**Bos taurus PPP1R13L – Protein phosphatase 1 regulatory subunit 13 like**

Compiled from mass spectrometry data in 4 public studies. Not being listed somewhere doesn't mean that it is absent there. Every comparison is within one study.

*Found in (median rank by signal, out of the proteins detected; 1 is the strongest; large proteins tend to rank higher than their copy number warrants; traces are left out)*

• rumen epithelium | rank 1200 of 3000 (1 study)
• MDBK cells | rank 1700 of 3100 (1 study)
• MDBK cells (Bos taurus with Caprine alphaherpesvirus 1) | rank 1800 of 3100 (1 study)
• granulosa cells | rank 2800 of 4100 (1 study)
• testis | rank 3100 of 4400 (1 study)